# Proteins released by mouse MIN6 insulinoma cells after exposure to adipocyte extracellular vesicles from obese mice (size-exclusion-isolated)

Heavy-isotope-labelled mouse MIN6 β-cells were exposed for 6 h to unlabelled extracellular vesicles from the adipocytes of diet-induced obese mice, or to a PBS vehicle, and their culture medium was analysed. Only heavy-labelled proteins are compared, so the comparison concerns what the β-cells themselves release. The vesicles were isolated from epididymal fat by size-exclusion chromatography.

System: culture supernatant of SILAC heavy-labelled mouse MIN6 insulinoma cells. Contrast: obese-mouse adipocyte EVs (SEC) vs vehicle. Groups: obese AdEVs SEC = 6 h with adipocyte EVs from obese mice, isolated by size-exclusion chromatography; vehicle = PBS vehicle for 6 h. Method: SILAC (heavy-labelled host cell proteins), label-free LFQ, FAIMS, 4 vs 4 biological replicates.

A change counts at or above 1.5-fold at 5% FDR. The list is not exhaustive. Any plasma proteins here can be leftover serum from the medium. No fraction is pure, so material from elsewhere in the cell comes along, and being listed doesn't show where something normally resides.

Of 800 proteins compared, 1 was higher and none lower in “obese AdEVs SEC” than in “vehicle”.

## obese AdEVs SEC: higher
symbol	protein	fold_change	consistent_replicates
Igf2	Insulin-like growth factor 2	4.8x	4/4

Insulin-like growth factor 2 rises. IGF2 is stored in β-cell secretory granules and co-released with insulin. A similar increase occurs with vesicles from lean mice and with ultracentrifugation-isolated vesicles, so it is not specific to obesity.